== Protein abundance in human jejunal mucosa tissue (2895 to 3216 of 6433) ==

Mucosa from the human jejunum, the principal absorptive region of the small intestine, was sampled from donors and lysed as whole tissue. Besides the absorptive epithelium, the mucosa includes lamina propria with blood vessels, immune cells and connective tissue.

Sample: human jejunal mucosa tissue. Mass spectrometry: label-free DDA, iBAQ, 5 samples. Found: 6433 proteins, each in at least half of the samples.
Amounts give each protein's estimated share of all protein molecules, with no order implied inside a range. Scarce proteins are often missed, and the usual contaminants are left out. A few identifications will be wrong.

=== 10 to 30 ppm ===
• ABCB7 (Iron-sulfur clusters transporter ABCB7, mitochondrial)
• ABHD12 (Lysophosphatidylserine lipase ABHD12)
• ABHD5 (1-acylglycerol-3-phosphate O-acyltransferase ABHD5)
• ACOX3 (Peroxisomal acyl-coenzyme A oxidase 3)
• ADI1 (Acireductone dioxygenase)
• ADPGK (ADP-dependent glucokinase)
• AGA (N(4)-(beta-N-acetylglucosaminyl)-L-asparaginase)
• AGTRAP (Type-1 angiotensin II receptor-associated protein)
• AIDA (Axin interactor, dorsalization-associated protein)
• ALG1 (Chitobiosyldiphosphodolichol beta-mannosyltransferase)
• ANKRD13A (Ankyrin repeat domain-containing protein 13A)
• ANO9 (Anoctamin-9)
• AP1M1 (AP-1 complex subunit mu-1)
• ARFGAP2 (ADP-ribosylation factor GTPase-activating protein 2)
• ARFGEF2 (Brefeldin A-inhibited guanine nucleotide-exchange protein 2)
• ARHGAP17 (Rho GTPase-activating protein 17)
• ARMC10 (Armadillo repeat-containing protein 10)
• ARMCX3 (Armadillo repeat-containing X-linked protein 3)
• ASF1B (Histone chaperone ASF1B)
• ASPH (Aspartyl/asparaginyl beta-hydroxylase)
• Atad1 (Outer mitochondrial transmembrane helix translocase)
• ATG12 (Ubiquitin-like protein ATG12)
• ATG4B (Cysteine protease ATG4B)
• AVL9 (Late secretory pathway protein AVL9 homolog)
• B4GALT1 (Beta-1,4-galactosyltransferase 1)
• BABAM2 (BRISC and BRCA1-A complex member 2)
• BAIAP2L2 (BAR/IMD domain-containing adapter protein 2-like 2)
• Bcl2l1 (Bcl-2-like protein 1)
• BET1L (BET1-like protein)
• BLOC1S1 (Biogenesis of lysosome-related organelles complex 1 subunit 1)
• BLOC1S6 (Biogenesis of lysosome-related organelles complex 1 subunit 6)
• BST1 (ADP-ribosyl cyclase/cyclic ADP-ribose hydrolase 2)
• C19orf12 (Protein C19orf12)
• C1QA (Complement C1q subcomponent subunit A)
• C4BPA (C4b-binding protein alpha chain)
• C9 (Complement component C9)
• CACFD1 (Calcium channel flower homolog)
• CAPN5 (Calpain-5)
• CASP9 (Caspase-9)
• CBLC (E3 ubiquitin-protein ligase CBL-C)
• CD276 (CD276 antigen)
• CD63 (CD63 antigen)
• CDC42EP4 (Cdc42 effector protein 4)
• CDC5L (Cell division cycle 5-like protein)
• CDKN1B (Cyclin-dependent kinase inhibitor 1B)
• CFL2 (Cofilin-2)
• CHCHD4 (Mitochondrial intermembrane space import and assembly protein 40)
• CHD4 (Chromodomain-helicase-DNA-binding protein 4)
• CHMP1A (Charged multivesicular body protein 1a)
• CHMP2A (Charged multivesicular body protein 2a)
• CNOT9 (CCR4-NOT transcription complex subunit 9)
• COA4 (Cytochrome c oxidase assembly factor 4 homolog, mitochondrial)
• COL12A1 (Collagen alpha-1(XII) chain)
• COL1A1 (Collagen alpha-1(I) chain)
• COMMD3 (COMM domain-containing protein 3)
• COX11 (Cytochrome c oxidase assembly protein COX11, mitochondrial)
• COX19 (Cytochrome c oxidase assembly protein COX19)
• CRTAP (Cartilage-associated protein)
• CRTC3 (CREB-regulated transcription coactivator 3)
• CSNK1D (Casein kinase I isoform delta)
• CTH (Cystathionine gamma-lyase)
• CUTC (Copper homeostasis protein cutC homolog)
• CYBA (Cytochrome b-245 light chain)
• CYBC1 (Cytochrome b-245 chaperone 1)
• CYP2C9 (Cytochrome P450 2C9)
• CYP4F12 (Cytochrome P450 4F12)
• DCAF11 (DDB1- and CUL4-associated factor 11)
• DDO (D-aspartate oxidase)
• DDX39A (ATP-dependent RNA helicase DDX39A)
• DDX46 (Probable ATP-dependent RNA helicase DDX46)
• DDX60 (Probable ATP-dependent RNA helicase DDX60)
• DHCR7 (7-dehydrocholesterol reductase)
• DHODH (Dihydroorotate dehydrogenase (quinone), mitochondrial)
• DLG1 (Disks large homolog 1)
• DNAJC3 (DnaJ homolog subfamily C member 3)
• DQX1 (ATP-dependent RNA helicase homolog DQX1)
• Dr1 (Protein Dr1)
• DRG2 (Developmentally-regulated GTP-binding protein 2)
• EFL1 (Elongation factor-like GTPase 1)
• Eif1b (Eukaryotic translation initiation factor 1b)
• EIF2B1 (Translation initiation factor eIF2B subunit alpha)
• EIF2B4 (Translation initiation factor eIF2B subunit delta)
• EIF5B (Eukaryotic translation initiation factor 5B)
• EIPR1 (EARP and GARP complex-interacting protein 1)
• ELAC2 (Zinc phosphodiesterase ELAC protein 2)
• EMB (Embigin)
• EMC8 (ER membrane protein complex subunit 8)
• F13A1 (Coagulation factor XIII A chain)
• FAF1 (FAS-associated factor 1)
• FAM107B (Protein FAM107B)
• FAM136A (Protein FAM136A)
• FAM177A1 (Protein FAM177A1)
• FAM83E (Protein FAM83E)
• FAR1 (Fatty acyl-CoA reductase 1)
• FBXO22 (F-box only protein 22)
• FHIP2A (FHF complex subunit HOOK interacting protein 2A)
• FHIT (Bis(5'-adenosyl)-triphosphatase)
• FLOT2 (Flotillin-2)
• FUBP3 (Far upstream element-binding protein 3)
• FUNDC1 (FUN14 domain-containing protein 1)
• Fus (RNA-binding protein FUS)
• FXR2 (RNA-binding protein FXR2)
• GALNS (N-acetylgalactosamine-6-sulfatase)
• GALNT6 (Polypeptide N-acetylgalactosaminyltransferase 6)
• GATA6 (Transcription factor GATA-6)
• GET4 (Golgi to ER traffic protein 4 homolog)
• GGH (Gamma-glutamyl hydrolase)
• GLYR1 (Cytokine-like nuclear factor N-PAC)
• GM2A (Ganglioside GM2 activator)
• GNG10 (Guanine nucleotide-binding protein G(I)/G(S)/G(O) subunit gamma-10)
• GOLPH3L (Golgi phosphoprotein 3-like)
• GOLT1A (Vesicle transport protein GOT1A)
• GPN1 (GPN-loop GTPase 1)
• GPNMB (Transmembrane glycoprotein NMB)
• GRSF1 (G-rich sequence factor 1)
• GSDME (Gasdermin-E)
• GSPT1 (Eukaryotic peptide chain release factor GTP-binding subunit ERF3A)
• GSTA2 (Glutathione S-transferase A2)
• HAT1 (Histone acetyltransferase type B catalytic subunit)
• HDAC1 (Histone deacetylase 1)
• HEXIM1 (Protein HEXIM1)
• HNF4A (Hepatocyte nuclear factor 4-alpha)
• HNF4G (Hepatocyte nuclear factor 4-gamma)
• HPS6 (BLOC-2 complex member HPS6)
• HYPK (Huntingtin-interacting protein K)
• ICMT (Protein-S-isoprenylcysteine O-methyltransferase)
• IDH3G (Isocitrate dehydrogenase [NAD] subunit gamma, mitochondrial)
• IFI16 (Gamma-interferon-inducible protein 16)
• IFIH1 (Interferon-induced helicase C domain-containing protein 1)
• IGFBP2 (Insulin-like growth factor-binding protein 2)
• IGHV3-72 (Immunoglobulin heavy variable 3-72)
• IGLV1-51 (Immunoglobulin lambda variable 1-51)
• IMUP (Immortalization up-regulated protein)
• ITGAV (Integrin alpha-V)
• ITPK1 (Inositol-tetrakisphosphate 1-kinase)
• KCNJ13 (Inward rectifier potassium channel 13)
• KYAT3 (Kynurenine--oxoglutarate transaminase 3)
• LAGE3 (EKC/KEOPS complex subunit LAGE3)
• LAMB1 (Laminin subunit beta-1)
• LAMC1 (Laminin subunit gamma-1)
• LCLAT1 (Lysocardiolipin acyltransferase 1)
• LENG9 (Leukocyte receptor cluster member 9)
• LIMS1 (LIM and senescent cell antigen-like-containing domain protein 1)
• LMCD1 (LIM and cysteine-rich domains protein 1)
• LNPEP (Leucyl-cystinyl aminopeptidase)
• LSM4 (U6 snRNA-associated Sm-like protein LSm4)
• LUC7L2 (Putative RNA-binding protein Luc7-like 2)
• MAB21L4 (Protein mab-21-like 4)
• MACROH2A2 (Core histone macro-H2A.2)
• MAN2B2 (Epididymis-specific alpha-mannosidase)
• MAP2K4 (Dual specificity mitogen-activated protein kinase kinase 4)
• MAPRE2 (Microtubule-associated protein RP/EB family member 2)
• MARCHF5 (E3 ubiquitin-protein ligase MARCHF5)
• MCAM (Cell surface glycoprotein MUC18)
• MDK (Midkine)
• MECR (Enoyl-[acyl-carrier-protein] reductase, mitochondrial)
• MFAP4 (Microfibril-associated glycoprotein 4)
• MFSD5 (Molybdate-anion transporter)
• MICU2 (Calcium uptake protein 2, mitochondrial)
• MON1B (Vacuolar fusion protein MON1 homolog B)
• MPC1 (Mitochondrial pyruvate carrier 1)
• MRPL28 (Large ribosomal subunit protein bL28m)
• MRPL39 (Large ribosomal subunit protein mL39)
• MRPS11 (Small ribosomal subunit protein uS11m)
• MRPS16 (Small ribosomal subunit protein bS16m)
• MRPS30 (Large ribosomal subunit protein mL65)
• MRPS35 (Small ribosomal subunit protein mS35)
• MSRB2 (Methionine-R-sulfoxide reductase B2, mitochondrial)
• MST1R (Macrophage-stimulating protein receptor)
• MTFR1L (Mitochondrial fission regulator 1-like)
• MTM1 (Myotubularin)
• MUC3A/MUC3B (Mucin-3A)
• MX1 (Interferon-induced GTP-binding protein Mx1)
• MXRA7 (Matrix-remodeling-associated protein 7)
• MYO18A (Unconventional myosin-XVIIIa)
• MZT2B (Mitotic-spindle organizing protein 2B)
• NARS2 (Asparaginyl-tRNA synthetase)
• NCOA5 (Nuclear receptor coactivator 5)
• NDUFAF4 (NADH dehydrogenase [ubiquinone] 1 alpha subcomplex assembly factor 4)
• NDUFC1 (NADH dehydrogenase [ubiquinone] 1 subunit C1, mitochondrial)
• NELFCD (Negative elongation factor C/D)
• NENF (Neudesin)
• NES (Nestin)
• NFS1 (Cysteine desulfurase)
• NID1 (Nidogen-1)
• NLRX1 (NLR family member X1)
• NMNAT1 (Nicotinamide/nicotinic acid mononucleotide adenylyltransferase 1)
• NOP10 (H/ACA ribonucleoprotein complex subunit 3)
• NR2C2AP (Nuclear receptor 2C2-associated protein)
• Nras (GTPase NRas)
• NSDHL (Sterol-4-alpha-carboxylate 3-dehydrogenase, decarboxylating)
• NUDCD2 (NudC domain-containing protein 2)
• NUP133 (Nuclear pore complex protein Nup133)
• OCLN (Occludin)
• OPTN (Optineurin)
• Ormdl2 (ORM1-like protein 2)
• OXSM (3-oxoacyl-[acyl-carrier-protein] synthase, mitochondrial)
• PAAF1 (Proteasomal ATPase-associated factor 1)
• PAM16 (Mitochondrial import inner membrane translocase subunit TIM16)
• PDK2 ([Pyruvate dehydrogenase (acetyl-transferring)] kinase isozyme 2, mitochondrial)
• PEX6 (Peroxisomal ATPase PEX6)
• PFDN4 (Prefoldin subunit 4)
• PHKG2 (Phosphorylase b kinase gamma catalytic chain, liver/testis isoform)
• PHYKPL (5-phosphohydroxy-L-lysine phospho-lyase)
• PIP4K2A (Phosphatidylinositol 5-phosphate 4-kinase type-2 alpha)
• PLAA (Phospholipase A-2-activating protein)
• PLCG2 (1-phosphatidylinositol 4,5-bisphosphate phosphodiesterase gamma-2)
• PLG (Plasminogen)
• PLXNB2 (Plexin-B2)
• PNPLA2 (Patatin-like phospholipase domain-containing protein 2)
• POLDIP3 (Polymerase delta-interacting protein 3)
• POLR2E (DNA-directed RNA polymerases I, II, and III subunit RPABC1)
• POMP (Proteasome maturation protein)
• PPAT (Amidophosphoribosyltransferase)
• PPIE (Peptidyl-prolyl cis-trans isomerase E)
• PPM1B (Protein phosphatase 1B)
• PPP1R12A (Protein phosphatase 1 regulatory subunit 12A)
• PPP1R12C (Protein phosphatase 1 regulatory subunit 12C)
• PPP1R2/PPP1R2B (Protein phosphatase inhibitor 2)
• PPP2R5A (Serine/threonine-protein phosphatase 2A 56 kDa regulatory subunit alpha isoform)
• PPP6R1 (Serine/threonine-protein phosphatase 6 regulatory subunit 1)
• PRKCD (Protein kinase C delta type)
• PRSS8 (Prostasin)
• PSMG4 (Proteasome assembly chaperone 4)
• PSPH (Phosphoserine phosphatase)
• Rab35 (Ras-related protein Rab-35)
• RAD21 (Double-strand-break repair protein rad21 homolog)
• RAE1 (mRNA export factor RAE1)
• RBBP9 (Serine hydrolase RBBP9)
• RBM17 (Splicing factor 45)
• RBM22 (Pre-mRNA-splicing factor RBM22)
• RBP5 (Retinol-binding protein 5)
• RECQL (ATP-dependent DNA helicase Q1)
• RETREG2 (Reticulophagy regulator 2)
• RHOF (Rho-related GTP-binding protein RhoF)
• RNASET2 (Ribonuclease T2)
• RNF114 (E3 ubiquitin-protein ligase RNF114)
• RP2 (Protein XRP2)
• Rras2 (Ras-related protein R-Ras2)
• RTKN (Rhotekin)
• RUSF1 (RUS family member 1)
• SART1 (U4/U6.U5 tri-snRNP-associated protein 1)
• SART3 (Spliceosome associated factor 3, U4/U6 recycling protein)
• SDCBP (Syntenin-1)
• SEC16A (Protein transport protein Sec16A)
• SEC23IP (SEC23-interacting protein)
• SEC24B (Protein transport protein Sec24B)
• SF3A2 (Splicing factor 3A subunit 2)
• SHTN1 (Shootin-1)
• SIRT2 (NAD-dependent protein deacetylase sirtuin-2)
• SKIC2 (Superkiller complex protein 2)
• SLC16A1 (Monocarboxylate transporter 1)
• SLC35C1 (GDP-fucose transporter 1)
• SLC44A4 (Choline transporter-like protein 4)
• SLC46A3 (Lysosomal proton-coupled steroid conjugate and bile acid symporter SLC46A3)
• SLC52A2 (Solute carrier family 52, riboflavin transporter, member 2)
• SLC5A12 (Sodium-coupled monocarboxylate transporter 2)
• SLC5A6 (Sodium-dependent multivitamin transporter)
• SLC7A7 (Y+L amino acid transporter 1)
• SLC7A8 (Large neutral amino acids transporter small subunit 2)
• SLC9A1 (Sodium/hydrogen exchanger 1)
• SMARCE1 (SWI/SNF-related matrix-associated actin-dependent regulator of chromatin subfamily E member 1)
• SMIM20 (Small integral membrane protein 20)
• SMIM7 (Small integral membrane protein 7)
• SMPDL3B (Acid sphingomyelinase-like phosphodiesterase 3b)
• SMTN (Smoothelin)
• SNRNP40 (U5 small nuclear ribonucleoprotein 40 kDa protein)
• SNX18 (Sorting nexin-18)
• SRPRA (Signal recognition particle receptor subunit alpha)
• SRXN1 (Sulfiredoxin-1)
• STAM2 (Signal transducing adapter molecule 2)
• STARD5 (StAR-related lipid transfer protein 5)
• STAT6 (Signal transducer and activator of transcription 6)
• STIM1 (Stromal interaction molecule 1)
• STRN (Striatin)
• STX10 (Syntaxin-10)
• STX4 (Syntaxin-4)
• STX6 (Syntaxin-6)
• TAOK3 (Serine/threonine-protein kinase TAO3)
• TBC1D10C (Carabin)
• TBCC (Tubulin-specific chaperone C)
• TBL1XR1 (F-box-like/WD repeat-containing protein TBL1XR1)
• TBXAS1 (Thromboxane-A synthase)
• TEX264 (Testis-expressed protein 264)
• TFCP2 (Alpha-globin transcription factor CP2)
• Timm10 (Mitochondrial import inner membrane translocase subunit Tim10)
• TMED3 (Transmembrane emp24 domain-containing protein 3)
• Tmem147 (BOS complex subunit TMEM147)
• TMEM14C (Transmembrane protein 14C)
• TMEM161B (Transmembrane protein 161B)
• TMEM167A (Protein kish-A)
• TMEM208 (Transmembrane protein 208)
• TMPPE (Transmembrane protein with metallophosphoesterase domain)
• TNPO3 (Transportin-3)
• TOR2A (Torsin-2A)
• TPPP (Tubulin polymerization-promoting protein)
• TREX1 (Three-prime repair exonuclease 1)
• TSC22D4 (TSC22 domain family protein 4)
• TTC1 (Tetratricopeptide repeat protein 1)
• TTC22 (Tetratricopeptide repeat protein 22)
• Tubb2a (Tubulin beta-2A chain)
• Tubb3 (Tubulin beta-3 chain)
• Tubb4a (Tubulin beta-4A chain)
• UBE2J1 (Ubiquitin-conjugating enzyme E2 J1)
• UBE2V1 (Ubiquitin-conjugating enzyme E2 variant 1)
• UBE4A (Ubiquitin conjugation factor E4 A)
• UBL4A (Ubiquitin-like protein 4A)
• Ubl5 (Ubiquitin-like protein 5)
• VAMP7 (Vesicle-associated membrane protein 7)
• VAV2 (Guanine nucleotide exchange factor VAV2)
• VBP1 (Prefoldin subunit 3)
• VMA21 (Vacuolar ATPase assembly integral membrane protein VMA21)
• VPS26C (Vacuolar protein sorting-associated protein 26C)
• VPS37A (Vacuolar protein sorting-associated protein 37A)
• VPS45 (Vacuolar protein sorting-associated protein 45)
• WAS (Actin nucleation-promoting factor WAS)
• YAP1 (Transcriptional coactivator YAP1)
• YARS2 (Tyrosine--tRNA ligase, mitochondrial)
• YBX3 (Y-box-binding protein 3)
• Ythdf3 (YTH domain-containing family protein 3)
• ZBTB7B (Zinc finger and BTB domain-containing protein 7B)
• ZC3HAV1 (Zinc finger CCCH-type antiviral protein 1)